## CLPC1 – Chaperone protein ClpC1, chloroplastic, Arabidopsis thaliana

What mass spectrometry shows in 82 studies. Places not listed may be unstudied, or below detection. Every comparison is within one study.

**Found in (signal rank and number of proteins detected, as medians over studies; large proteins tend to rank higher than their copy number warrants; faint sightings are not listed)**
  leaf epidermis: #17 of 3700 (1 study)
  leaf epidermis (Arabidopsis thaliana with Fusarium graminearum): #25 of 3600 (1 study)
  whole plant: #62 of 4600 (5 studies, 27 to 390)
  seedling (Arabidopsis thaliana with Actinacidiphila cocklensis): #45 of 2400 (1 study)
  leaf: #58 of 2500 (15 studies, middle half 55 to 120)
  seedling (Arabidopsis thaliana with Actinacidiphila bryophytorum): #58 of 2400 (1 study)
  seedling: #79 of 3800 (20 studies, middle half 46 to 200)
  rosette: #78 of 2500 (5 studies, 15 to 200)
  shoot: #140 of 4400 (5 studies, 49 to 620)
  cell suspension culture: #160 of 4800 (1 study)
  seed: #230 of 4600 (2 studies, 140 to 320)
  mature pollen: #260 of 3700 (1 study)
  dry seed: #230 of 2800 (1 study)
  embryo: #330 of 1900 (1 study)
  root: #900 of 5700 (6 studies, 310 to 3900)
  cultured cells: #710 of 3500 (3 studies, 460 to 2500)

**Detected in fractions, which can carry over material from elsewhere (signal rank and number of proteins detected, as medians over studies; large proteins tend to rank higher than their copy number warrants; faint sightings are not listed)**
  leaf nuclei, nuclear extract: #13 of 1600 (1 study)
  cotyledon, soluble fraction: #16 of 1800 (1 study)
  leaf, chloroplasts: #23 of 1400 (1 study)
  leaf, ammonium sulfate fraction: #32 of 1300 (1 study)
  leaf, Golgi apparatus: #29 of 730 (1 study)
  leaf, cell wall: #68 of 2300 (1 study)
  leaf, plasmodesmata: #25 of 150 (1 study)
  chloroplasts: #93 of 2000 (2 studies, 57 to 130)
  inflorescence, nuclei-enriched extract: #140 of 3200 (1 study)
  leaf, thylakoid membranes: #140 of 1500 (2 studies, 120 to 150)
  leaf, membranes: #210 of 2000 (2 studies, 81 to 340)
  thylakoid, stroma lamellae: #110 of 410 (1 study)
  shoot, thylakoids: #280 of 2600 (1 study)
  hypocotyl, cytosol: #250 of 1700 (1 study)
  hypocotyl, membranes: #190 of 910 (1 study)
  seed, polysomes: #520 of 5300 (1 study)
  seed, monosomes: #900 of 6300 (1 study)
  cell suspension culture, soluble fraction: #1100 of 6000 (1 study)
  root, plasma membrane: #1400 of 4800 (1 study)

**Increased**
  48 h vs 26 h after imbibition, in seeds of Arabidopsis thaliana Col-0: 1.7-fold (n=3)
  72 h vs 48 h after imbibition, in seeds of Arabidopsis thaliana Col-0: 1.9-fold (n=3)
  24 h white light vs 0 h (etiolated), in whole seedlings of Arabidopsis thaliana Col-0 grown 3 days in the dark: 2.2-fold (n=3)
  48 h white light vs 0 h (etiolated), in whole seedlings of Arabidopsis thaliana Col-0 grown 3 days in the dark: 2.8-fold (n=3)
  72 h white light vs 0 h (etiolated), in whole seedlings of Arabidopsis thaliana Col-0 grown 3 days in the dark: 3.1-fold (n=3)
  96 h white light vs 0 h (etiolated), in whole seedlings of Arabidopsis thaliana Col-0 grown 3 days in the dark: 3.4-fold (n=3)

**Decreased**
  clpc1 mutant vs wild type, in seedlings of Arabidopsis thaliana Col-0: 35-fold (n=3)
  gun1-101 clpc1 double mutant (20 days) vs wild type (11 days), in seedlings of Arabidopsis thaliana Col-0: 25-fold (n=3)
  lincomycin vs untreated, in Col-0, in 6-day-old Arabidopsis thaliana Col-0 seedlings: 3.4-fold (n=3)
  lincomycin vs untreated, in gun1-102 mutant, in 6-day-old Arabidopsis thaliana gun1-102 mutant seedlings: 3-fold (n=3)
  nitrogen starvation vs control with nitrogen, in Arabidopsis thaliana Col-0 plants: 1.7-fold (n=4)
  nitrogen starvation vs control with nitrogen, in atg5 knockout, in Arabidopsis thaliana plants: 1.5-fold (n=4)
  nitrogen starvation vs control with nitrogen, in atg8 nine-gene mutant, in Arabidopsis thaliana plants: 1.5-fold (n=4)

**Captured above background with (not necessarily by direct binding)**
  SWP73A-YFP pull-down vs YFP-only control, in anti-GFP pull-downs from three-week-old Arabidopsis thaliana plants: 2.1-fold (n=6)
  SWP73B-YFP pull-down vs YFP-only control, in anti-GFP pull-downs from three-week-old Arabidopsis thaliana plants: 2.4-fold (n=6)
  Turbo-FMT pull-down vs Turbo-YFP pull-down, in streptavidin pull-downs of biotinylated proteins from Arabidopsis thaliana seedlings: 5.5-fold (n=3)
  AHA-labelled click enrichment vs no-AHA control, in click-enriched newly synthesized proteins from Arabidopsis thaliana seedlings: 2.1-fold (n=4)